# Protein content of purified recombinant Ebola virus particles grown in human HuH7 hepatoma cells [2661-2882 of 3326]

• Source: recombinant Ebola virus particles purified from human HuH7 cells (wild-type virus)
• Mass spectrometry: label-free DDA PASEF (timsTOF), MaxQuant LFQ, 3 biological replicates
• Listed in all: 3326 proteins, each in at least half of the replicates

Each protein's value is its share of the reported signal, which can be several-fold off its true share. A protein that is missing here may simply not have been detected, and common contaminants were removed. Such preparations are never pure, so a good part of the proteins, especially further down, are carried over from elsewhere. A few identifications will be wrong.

| symbol | protein | abundance (ppm) | annotated in |
| --- | --- | --- | --- |
| GPC4 | Glypican-4 | 19 | cell membrane and secreted |
| GPATCH4 | G patch domain-containing protein 4 | 19 |  |
| TRIM56 | E3 ubiquitin-protein ligase TRIM56 | 19 | cytoplasm |
| ZSWIM8 | Zinc finger SWIM domain-containing protein 8 | 19 | cytoplasm and cytosol |
| KLB | Beta-klotho | 19 | cell membrane |
| TRAM1 | Translocating chain-associated membrane protein 1 | 19 | endoplasmic reticulum |
| AGTRAP | Type-1 angiotensin II receptor-associated protein | 19 | endoplasmic reticulum and Golgi |
| DHRS7B | Dehydrogenase/reductase SDR family member 7B | 19 | endoplasmic reticulum |
| SH3GLB1 | Endophilin-B1 | 19 | cytoplasm and Golgi |
| XPO4 | Exportin-4 | 19 | cytoplasm and nucleus |
| CAMK2G | Calcium/calmodulin-dependent protein kinase type II subunit gamma | 19 | sarcoplasmic reticulum membrane |
| TMEM192 | Transmembrane protein 192 | 19 | lysosome and late endosome |
| SMAP2 | Stromal membrane-associated protein 2 | 19 | cytoplasm |
| APEX1 | DNA repair nuclease/redox regulator APEX1 | 19 | nucleus and nucleolus |
| CSTF1 | Cleavage stimulation factor subunit 1 | 19 | nucleus |
| PFDN2 | Prefoldin subunit 2 | 19 | nucleus and cytoplasm |
| MORC2 | ATPase MORC2 | 19 | nucleus and cytoplasm |
| GCSH | Glycine cleavage system H protein, mitochondrial | 18 | mitochondrion |
| MAP4K3 | Mitogen-activated protein kinase kinase kinase kinase 3 | 18 |  |
| MYCBP2 | E3 ubiquitin-protein ligase MYCBP2 | 18 | nucleus and cell projection |
| TDP2 | Tyrosyl-DNA phosphodiesterase 2 | 18 | nucleus and pml body |
| HPN | Serine protease hepsin | 18 | cell membrane and apical cell membrane |
| GOSR2 | Golgi SNAP receptor complex member 2 | 18 | Golgi and endoplasmic reticulum |
| NGLY1 | Peptide-N(4)-(N-acetyl-beta-glucosaminyl)asparagine amidase | 18 | cytoplasm |
| CYSTM1 | Cysteine-rich and transmembrane domain-containing protein 1 | 18 | membrane |
| CHD1L | Chromodomain-helicase-DNA-binding protein 1-like | 18 | nucleus and chromosome |
| SPTBN2 | Spectrin beta chain, non-erythrocytic 2 | 18 | cytoplasm and cytoskeleton |
| FIBP | Acidic fibroblast growth factor intracellular-binding protein | 18 | nucleus and endomembrane system |
| PPFIBP1 | Liprin-beta-1 | 18 | cytoplasm and cell cortex |
| DNMT3A | DNA (cytosine-5)-methyltransferase 3A | 18 | nucleus and chromosome |
| ZNF598 | E3 ubiquitin-protein ligase ZNF598 | 18 | cytoplasm and cytosol |
| RANBP9 | Ran-binding protein 9 | 18 | cytoplasm and nucleus |
| EPN1 | Epsin-1 | 18 | cytoplasm and cell membrane |
| COPS7A | COP9 signalosome complex subunit 7a | 18 | cytoplasm and nucleus |
| VWA8 | von Willebrand factor A domain-containing protein 8 | 18 | mitochondrion and peroxisome |
| PCOLCE2 | Procollagen C-endopeptidase enhancer 2 | 18 | secreted |
| NUP188 | Nucleoporin NUP188 | 18 | nucleus and nuclear pore complex |
| FKBP15 | FK506-binding protein 15 | 18 | cytoplasm and cell projection |
| RAB24 | Ras-related protein Rab-24 | 18 | cytoplasm and cytosol |
| ZNG1A/ZNG1E/ZNG1C/… | Zinc-regulated GTPase metalloprotein activator 1A | 18 | nucleus |
| AKAP8 | A-kinase anchor protein 8 | 18 | nucleus and nucleolus |
| LRRC1 | Leucine-rich repeat-containing protein 1 | 18 | cytoplasm and membrane |
| QTRT1 | Queuine tRNA-ribosyltransferase catalytic subunit 1 | 18 | cytoplasm and mitochondrion |
| DNAJC10 | DnaJ homolog subfamily C member 10 | 18 | endoplasmic reticulum |
| RAD23A | UV excision repair protein RAD23 homolog A | 18 | nucleus |
| FLAD1 | FAD synthase | 18 | mitochondrion and cytoplasm |
| BDH2 | Dehydrogenase/reductase SDR family member 6 | 18 | cytoplasm |
| CSNK1E | Casein kinase I isoform epsilon | 18 | cytoplasm and nucleus |
| S100A13 | Protein S100-A13 | 18 | cytoplasm and secreted |
| MYO9B | Unconventional myosin-IXb | 18 | cytoplasm and cell cortex |
| PNO1 | RNA-binding protein PNO1 | 18 | nucleus and nucleolus |
| KIF1C | Kinesin-like protein KIF1C | 18 | cytoplasm and cytoskeleton |
| MRPS21 | Small ribosomal subunit protein bS21m | 18 | mitochondrion |
| POGZ | Pogo transposable element with ZNF domain | 18 | nucleus and chromosome |
| KRAS | GTPase KRas | 18 | cell membrane and endomembrane system |
| PUS1 | Pseudouridylate synthase 1 homolog | 18 | mitochondrion and nucleus |
| PIGU | GPI-anchor transamidase component PIGU | 18 | endoplasmic reticulum |
| ZMYM3 | Zinc finger MYM-type protein 3 | 18 | nucleus |
| FRRS1 | Ferric-chelate reductase 1 | 17 | membrane |
| ARID1A | AT-rich interactive domain-containing protein 1A | 17 | nucleus |
| MYLK | Myosin light chain kinase, smooth muscle | 17 | cytoplasm and cell projection |
| BAG3 | BAG family molecular chaperone regulator 3 | 17 | nucleus and cytoplasm |
| CMTM6 | CKLF-like MARVEL transmembrane domain-containing protein 6 | 17 | cell membrane and early endosome membrane |
| DNAJC21 | DnaJ homolog subfamily C member 21 | 17 | cytoplasm and nucleus |
| SMG9 | Nonsense-mediated mRNA decay factor SMG9 | 17 |  |
| RIOK1 | Serine/threonine-protein kinase RIO1 | 17 | cytoplasm and cytosol |
| RBM26 | RNA-binding protein 26 | 17 |  |
| DENND4A | C-myc promoter-binding protein | 17 | nucleus |
| ARIH1 | E3 ubiquitin-protein ligase ARIH1 | 17 | cytoplasm and nucleus |
| XRCC1 | DNA repair protein XRCC1 | 17 | nucleus and chromosome |
| PTGR1 | Prostaglandin reductase 1 | 17 | cytoplasm |
| NTS | Neurotensin/neuromedin N | 17 | secreted and cytoplasmic vesicle |
| UBE3C | Ubiquitin-protein ligase E3C | 17 |  |
| SCAMP1 | Secretory carrier-associated membrane protein 1 | 17 | Golgi and recycling endosome membrane |
| RTF1 | RNA polymerase-associated protein RTF1 homolog | 17 | nucleus and nucleoplasm |
| PI4KA | Phosphatidylinositol 4-kinase alpha | 17 | cytoplasm and cell membrane |
| MRPL15 | Large ribosomal subunit protein uL15m | 17 | mitochondrion |
| HERC2 | E3 ubiquitin-protein ligase HERC2 | 17 | cytoplasm and cytoskeleton |
| NCK2 | Cytoplasmic protein NCK2 | 17 | cytoplasm and endoplasmic reticulum |
| MCC | Colorectal mutant cancer protein | 17 | cell membrane and cell projection |
| CAMK1 | Calcium/calmodulin-dependent protein kinase type 1 | 17 | cytoplasm and nucleus |
| NUMB | Protein numb homolog | 17 | cell membrane and endosome membrane |
| GTF2B | Transcription initiation factor IIB | 17 | nucleus and chromosome |
| ARHGEF18 | Rho guanine nucleotide exchange factor 18 | 17 | cytoplasm and cytoskeleton |
| VPS11 | Vacuolar protein sorting-associated protein 11 homolog | 17 | endosome and late endosome membrane |
| ROCK2 | Rho-associated protein kinase 2 | 17 | cytoplasm and cell membrane |
| AGT | Angiotensinogen | 17 | secreted |
| TWF2 | Twinfilin-2 | 17 | cytoplasm and cytoskeleton |
| CHD1 | Chromodomain-helicase-DNA-binding protein 1 | 17 | nucleus and cytoplasm |
| ATP6AP1 | V-type proton ATPase subunit S1 | 17 | endoplasmic reticulum and cytoplasmic vesicle |
| VAMP7 | Vesicle-associated membrane protein 7 | 17 | cytoplasmic vesicle and secretory vesicle membrane |
| NCOA5 | Nuclear receptor coactivator 5 | 17 | nucleus |
| SEPTIN6 | Septin-6 | 17 | cytoplasm and cytoskeleton |
| PRMT3 | Protein arginine N-methyltransferase 3 | 17 | cytoplasm and cytosol |
| RIDA | 2-iminobutanoate/2-iminopropanoate deaminase | 17 | cytoplasm and nucleus |
| VPS18 | Vacuolar protein sorting-associated protein 18 homolog | 17 | late endosome membrane and lysosome |
| TMEM14C | Transmembrane protein 14C | 17 | mitochondrion |
| CMIP | C-Maf-inducing protein | 17 | nucleus and cytoplasm |
| BCKDHA | 2-oxoisovalerate dehydrogenase subunit alpha, mitochondrial | 17 | mitochondrion |
| CD38 | ADP-ribosyl cyclase/cyclic ADP-ribose hydrolase 1 | 17 | cell surface and membrane |
| ISOC1 | Isochorismatase domain-containing protein 1 | 17 |  |
| DOLPP1 | Dolichyldiphosphatase 1 | 17 | endoplasmic reticulum |
| PRKACB | cAMP-dependent protein kinase catalytic subunit beta | 17 | cytoplasm and cell membrane |
| TUBGCP4 | Gamma-tubulin complex component 4 | 17 | cytoplasm and cytoskeleton |
| FAM107B | Protein FAM107B | 17 |  |
| PIK3AP1 | Phosphoinositide 3-kinase adapter protein 1 | 17 | cytoplasm and cell membrane |
| BAZ1B | Tyrosine-protein kinase BAZ1B | 17 | nucleus |
| KLC4 | Kinesin light chain 4 | 17 | cytoplasm and cytoskeleton |
| GRSF1 | G-rich sequence factor 1 | 17 | mitochondrion and cytoplasm |
| RTCA | RNA 3'-terminal phosphate cyclase | 17 | nucleus and nucleoplasm |
| RELA | Transcription factor p65 | 17 | nucleus and cytoplasm |
| ABHD16A | Phosphatidylserine lipase ABHD16A | 17 | membrane |
| PAIP1 | Polyadenylate-binding protein-interacting protein 1 | 17 | cytoplasm |
| ATAD3B | ATPase family AAA domain-containing protein 3B | 17 | mitochondrion |
| SMPD4 | Sphingomyelin phosphodiesterase 4 | 17 | endoplasmic reticulum and Golgi |
| PTPA | Serine/threonine-protein phosphatase 2A activator | 17 | cytoplasm and nucleus |
| IL6ST | Interleukin-6 receptor subunit beta | 17 | cell membrane and secreted |
| PFDN5 | Prefoldin subunit 5 | 16 | nucleus and cytoplasm |
| SH3BGRL3 | SH3 domain-binding glutamic acid-rich-like protein 3 | 16 | cytoplasm and cytosol |
| MAPK8 | Mitogen-activated protein kinase 8 | 16 | cytoplasm and nucleus |
| LAMA4 | Laminin subunit alpha-4 | 16 | secreted and extracellular space |
| PCDHGA10 | Protocadherin gamma-A10 | 16 | cell membrane |
| RNF10 | E3 ubiquitin-protein ligase RNF10 | 16 | cytoplasm and nucleus |
| FRYL | Protein furry homolog-like | 16 |  |
| AK1 | Adenylate kinase isoenzyme 1 | 16 | cytoplasm |
| MRPL24 | Large ribosomal subunit protein uL24m | 16 | mitochondrion |
| ANKRD17 | Ankyrin repeat domain-containing protein 17 | 16 | cytoplasm and nucleus |
| PPP2R5A | Serine/threonine-protein phosphatase 2A 56 kDa regulatory subunit alpha isoform | 16 | cytoplasm and nucleus |
| CAP2 | Adenylyl cyclase-associated protein 2 | 16 | cell membrane |
| PDE8A | High affinity cAMP-specific and IBMX-insensitive 3',5'-cyclic phosphodiesterase 8A | 16 |  |
| GNL2 | Nucleolar GTP-binding protein 2 | 16 | nucleus and nucleolus |
| B3GAT3 | Galactosylgalactosylxylosylprotein 3-beta-glucuronosyltransferase 3 | 16 | Golgi |
| CLIP1 | CAP-Gly domain-containing linker protein 1 | 16 | cytoplasm and cytoskeleton |
| CORO7 | Coronin-7 | 16 | Golgi and cytoplasmic vesicle |
| MTA3 | Metastasis-associated protein MTA3 | 16 | nucleus and cytoplasm |
| VPS50 | Syndetin | 16 | recycling endosome and membrane |
| CA2 | Carbonic anhydrase 2 | 16 | cytoplasm and cell membrane |
| NDRG3 | Protein NDRG3 | 16 |  |
| ARAF | Serine/threonine-protein kinase A-Raf | 16 |  |
| NUP50 | Nuclear pore complex protein Nup50 | 16 | nucleus and nuclear pore complex |
| TSN | Translin | 16 | cytoplasm and nucleus |
| QPRT | Nicotinate-nucleotide pyrophosphorylase [carboxylating] | 16 |  |
| PNPT1 | Polyribonucleotide nucleotidyltransferase 1, mitochondrial | 16 | cytoplasm and mitochondrion |
| TTC9C | Tetratricopeptide repeat protein 9C | 16 |  |
| ACSL1 | Long-chain-fatty-acid--CoA ligase 1 | 16 | mitochondrion and peroxisome |
| TRAPPC3 | Trafficking protein particle complex subunit 3 | 16 | Golgi and endoplasmic reticulum |
| UBE4A | Ubiquitin conjugation factor E4 A | 16 | cytoplasm |
| HSD17B7 | 3-keto-steroid reductase/17-beta-hydroxysteroid dehydrogenase 7 | 16 | endoplasmic reticulum |
| GLIPR2 | Golgi-associated plant pathogenesis-related protein 1 | 16 | Golgi |
| MRPL38 | Large ribosomal subunit protein mL38 | 16 | mitochondrion |
| PRSS23 | Serine protease 23 | 16 | secreted |
| ZC3H11A | Zinc finger CCCH domain-containing protein 11A | 16 | nucleus |
| LRCH3 | DISP complex protein LRCH3 | 16 | cytoplasm |
| AIP | AH receptor-interacting protein | 16 | cytoplasm |
| SLTM | SAFB-like transcription modulator | 16 | nucleus |
| NDUFS8 | NADH dehydrogenase [ubiquinone] iron-sulfur protein 8, mitochondrial | 15 | mitochondrion |
| WASHC4 | WASH complex subunit 4 | 15 | early endosome |
| HSPA4L | Heat shock 70 kDa protein 4L | 15 | cytoplasm and nucleus |
| NOL11 | Nucleolar protein 11 | 15 | nucleus and nucleolus |
| RAB9A | Ras-related protein Rab-9A | 15 | cell membrane and endoplasmic reticulum |
| NAA35 | N-alpha-acetyltransferase 35, NatC auxiliary subunit | 15 | cytoplasm |
| RRP9 | U3 small nucleolar RNA-interacting protein 2 | 15 | nucleus and nucleolus |
| POLR3A | DNA-directed RNA polymerase III subunit RPC1 | 15 | nucleus and cytoplasm |
| AGPAT1 | 1-acyl-sn-glycerol-3-phosphate acyltransferase alpha | 15 | endoplasmic reticulum |
| COG7 | Conserved oligomeric Golgi complex subunit 7 | 15 | Golgi |
| TXNDC17 | Thioredoxin domain-containing protein 17 | 15 | cytoplasm |
| NIPBL | Nipped-B-like protein | 15 | nucleus and chromosome |
| LLGL1 | Lethal(2) giant larvae protein homolog 1 | 15 | early endosome membrane and Golgi |
| BRAF | Serine/threonine-protein kinase B-raf | 15 | nucleus and cytoplasm |
| RPAP1 | RNA polymerase II-associated protein 1 | 15 | nucleus |
| ANAPC2 | Anaphase-promoting complex subunit 2 | 15 |  |
| VPS51 | Vacuolar protein sorting-associated protein 51 homolog | 15 | Golgi and recycling endosome |
| BTAF1 | TATA-binding protein-associated factor 172 | 15 | nucleus |
| HOOK3 | Protein Hook homolog 3 | 15 | cytoplasm and cytoskeleton |
| YRDC | Threonylcarbamoyl-AMP synthase | 15 | cytoplasm and mitochondrion |
| SREK1 | Splicing regulatory glutamine/lysine-rich protein 1 | 15 | nucleus |
| ABCA1 | Phospholipid-transporting ATPase ABCA1 | 15 | cell membrane and endosome |
| SMG7 | Nonsense-mediated mRNA decay factor SMG7 | 15 | cytoplasm and nucleus |
| NUDT16 | U8 snoRNA-decapping enzyme | 15 | nucleus and nucleoplasm |
| TIMP3 | Metalloproteinase inhibitor 3 | 15 | secreted and extracellular space |
| PCYT1A/PCYT1B | Choline-phosphate cytidylyltransferase A | 15 | cytoplasm and cytosol |
| RFFL | E3 ubiquitin-protein ligase rififylin | 15 | cytoplasm and cytosol |
| ABCB11 | Bile salt export pump | 15 | apical cell membrane and recycling endosome membrane |
| SDF2 | Stromal cell-derived factor 2 | 15 | secreted |
| PPP4R3A | Serine/threonine-protein phosphatase 4 regulatory subunit 3A | 15 | cytoplasm and cytoskeleton |
| NIBAN2 | Protein Niban 2 | 15 | cytoplasm and cytosol |
| SBF1 | Myotubularin-related protein 5 | 15 | cytoplasm and perinuclear region |
| WDR75 | WD repeat-containing protein 75 | 15 | nucleus and nucleolus |
| BCAR1 | Breast cancer anti-estrogen resistance protein 1 | 15 | cell junction and focal adhesion |
| ELOB | Elongin-B | 15 | nucleus |
| AACS | Acetoacetyl-CoA synthetase | 15 | cytoplasm and cytosol |
| EIF4E2 | Eukaryotic translation initiation factor 4E type 2 | 15 | cytoplasm and p-body |
| ENPP3 | Ectonucleotide pyrophosphatase/phosphodiesterase family member 3 | 15 | cell membrane and apical cell membrane |
| PRP4K | Serine/threonine-protein kinase PRP4 homolog | 15 | nucleus and chromosome |
| GLMN | Glomulin | 15 |  |
| DNAAF5 | Dynein axonemal assembly factor 5 | 15 | cytoplasm and dynein axonemal particle |
| COPS8 | COP9 signalosome complex subunit 8 | 15 | cytoplasm and nucleus |
| INF2 | Inverted formin-2 | 15 | cytoplasm and perinuclear region |
| LOXL4 | Lysyl oxidase homolog 4 | 15 | secreted and extracellular space |
| ZNF638 | Zinc finger protein 638 | 15 | nucleus |
| CDC73 | Parafibromin | 15 | nucleus |
| FBXO7 | F-box only protein 7 | 15 | cytoplasm and nucleus |
| TRMT61A | tRNA (adenine(58)-N(1))-methyltransferase catalytic subunit TRMT61A | 15 | nucleus |
| POLD1 | DNA polymerase delta catalytic subunit | 15 | nucleus |
| EHBP1 | EH domain-binding protein 1 | 15 | cytoplasm and membrane |
| NKIRAS1 | NF-kappa-B inhibitor-interacting Ras-like protein 1 | 15 | cytoplasm |
| HELZ2 | 3'-5' exoribonuclease HELZ2 | 15 | cytoplasm |
| COPG2 | Coatomer subunit gamma-2 | 15 | cytoplasm and cytosol |
| NRBP1 | Nuclear receptor-binding protein | 15 | cytoplasm and cell cortex |
| STUB1 | E3 ubiquitin-protein ligase CHIP | 14 | cytoplasm and nucleus |
| COG6 | Conserved oligomeric Golgi complex subunit 6 | 14 | Golgi |
| USP47 | Ubiquitin carboxyl-terminal hydrolase 47 | 14 | cytoplasm |
| NFS1 | Cysteine desulfurase | 14 | mitochondrion and cytoplasm |
| TTC27 | Tetratricopeptide repeat protein 27 | 14 |  |
| NEDD1 | Protein NEDD1 | 14 | cytoplasm and cytoskeleton |
| SURF2 | Surfeit locus protein 2 | 14 |  |
| GMFB | Glia maturation factor beta | 14 |  |
| RRAGA/RRAGB | Ras-related GTP-binding protein A | 14 | cytoplasm and nucleus |
| PFKFB2 | 6-phosphofructo-2-kinase/fructose-2,6-bisphosphatase 2 | 14 |  |
| SNX6 | Sorting nexin-6 | 14 | early endosome and early endosome membrane |
| CEP85 | Centrosomal protein of 85 kDa | 14 | cytoplasm and cytoskeleton |
| TCEA3 | Transcription elongation factor A protein 3 | 14 | nucleus |